Abca5 (Cholesterol transporter ABCA5), Rattus norvegicus

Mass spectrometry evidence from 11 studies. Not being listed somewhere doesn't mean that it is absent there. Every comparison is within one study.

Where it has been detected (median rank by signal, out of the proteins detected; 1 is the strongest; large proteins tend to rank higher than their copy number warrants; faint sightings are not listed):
spermatocytes: #650 of 4300 (1 study)
spermatids: #790 of 4200 (1 study)
frontal cortex: #2400 of 6700 (1 study)
Sertoli cells: #2000 of 4400 (1 study)
testis: #1700 of 2900 (3 studies, 1600 to 2800)
liver: #1900 of 3500 (2 studies, 1600 to 2200)
lateral septum: #2100 of 3800 (1 study)
spinal cord: #3200 of 6000 (2 studies, 2100 to 4300)
cerebellar white matter: #2900 of 4900 (1 study)
cerebellum molecular layer: #3000 of 5100 (1 study)

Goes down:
rat INS-1E insulinoma cells; thapsigargin 200 nM (16 h) vs untreated: 1.4x (n=2)
rat INS-1E insulinoma cells; thapsigargin 200 nM (24 h) vs untreated: 1.7x (n=2)